Afg3l1 (AFG3(ATPase family gene 3)-like 1 (S. cerevisiae)), Rattus norvegicus

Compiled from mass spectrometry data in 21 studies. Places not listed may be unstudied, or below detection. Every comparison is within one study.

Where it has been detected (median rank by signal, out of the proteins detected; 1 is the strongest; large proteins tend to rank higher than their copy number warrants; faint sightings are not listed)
R28 cells | #1400 of 4200 (1 study)
cardiomyocytes | #1700 of 5500 (1 study)
NR8383 cells | #2000 of 6000 (1 study)
kidney tubules | #2100 of 5900 (1 study)
heart left ventricle | #1700 of 3900 (1 study)
liver | #2000 of 4600 (3 studies, 1900 to 3000)
heart | #2500 of 6500 (2 studies, 2400 to 2600)
atrial cardiomyocytes | #2100 of 4400 (1 study)
primitive heart tube | #2700 of 7100 (1 study)
kidney | #3100 of 7600 (2 studies, 2500 to 3700)
spinal cord | #3100 of 7100 (1 study)
heart primordium | #3100 of 7200 (1 study)
left ventricle | #2800 of 5400 (1 study)
right ventricle | #2800 of 5300 (1 study)
glomerulus | #3100 of 6200 (1 study)
bone marrow mesenchymal stromal cells | #3600 of 7300 (1 study)
left atrium | #3500 of 5600 (1 study)
right atrium | #3800 of 5700 (1 study)
neurointermediate lobe of pituitary | #4600 of 7800 (1 study)
frontal cortex | #4400 of 6700 (1 study)
INS-1E cells | #5800 of 10000 (1 study)

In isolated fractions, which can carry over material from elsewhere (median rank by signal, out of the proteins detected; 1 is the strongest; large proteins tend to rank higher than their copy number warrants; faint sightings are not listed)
L6 myoblasts, membranes | #380 of 6200 (1 study)
right ventricle, mitochondria | #730 of 2500 (1 study)

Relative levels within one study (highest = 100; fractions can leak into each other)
right ventricle 100, left ventricle 93, left atrium 44, right atrium 41
fractions of INS-1E cells: membranes 100, whole 36, nucleus 23

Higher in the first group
angiotumoroids of primary rat breast tumor cells co-cultured with adipose-derived microvascular fragments in low-attachment culture vs spheroids of primary rat breast tumor cells grown in low-attachment culture | angiotumoroid (tumor cells plus microvascular fragments) vs tumor cell spheroid | 1.6x (n=4)
angiotumoroids of primary rat breast tumor cells co-cultured with adipose-derived microvascular fragments in low-attachment culture vs spheroids of rat adipose-derived microvascular fragments grown in low-attachment culture | angiotumoroid (tumor cells plus microvascular fragments) vs microvascular fragment spheroid | 1.6x (n=4)

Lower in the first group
membrane-enriched fraction of rat L6 myoblast cell line differentiated into myotubes | 3 days of differentiation vs undifferentiated myoblasts | 1.6x (n=3)
membrane-enriched fraction of rat L6 myoblast cell line differentiated into myotubes | 7-day myotubes vs undifferentiated myoblasts | 2.6x (n=3)

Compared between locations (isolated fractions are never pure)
Rattus norvegicus INS-1E cells | membrane fraction vs total lysate | 2.3x higher (n=3)
Rattus norvegicus | tubules vs glomeruli, after ex vivo perifusion | 2.5x higher (n=3)
heart tissue of rats | right atrium vs right ventricle | 2.3x lower (n=3)